## Arabidopsis thaliana FOLB3 – Probable dihydroneopterin aldolase 3 [Q6GKX5]

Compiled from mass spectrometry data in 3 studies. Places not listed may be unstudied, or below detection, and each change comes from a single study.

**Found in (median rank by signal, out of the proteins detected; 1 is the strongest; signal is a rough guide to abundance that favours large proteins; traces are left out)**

seed; no. 1100 of 7800 (1 study)

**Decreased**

seeds of Arabidopsis thaliana accession Cvi-0 vs seeds of Arabidopsis thaliana accession Col-0 | Cvi-0 vs Col-0, freshly harvested seeds, monosomal fraction | quantified only in Col FH mono (n=3)
whole seedlings of Arabidopsis thaliana Col-0 grown 3 days in the dark | 24 h white light vs 0 h (etiolated) | 1.7x (n=3)
whole seedlings of Arabidopsis thaliana Col-0 grown 3 days in the dark | 48 h white light vs 0 h (etiolated) | 2x (n=3)
whole seedlings of Arabidopsis thaliana Col-0 grown 3 days in the dark | 72 h white light vs 0 h (etiolated) | 2.7x (n=3)
whole seedlings of Arabidopsis thaliana Col-0 grown 3 days in the dark | 96 h white light vs 0 h (etiolated) | 1.9x (n=3)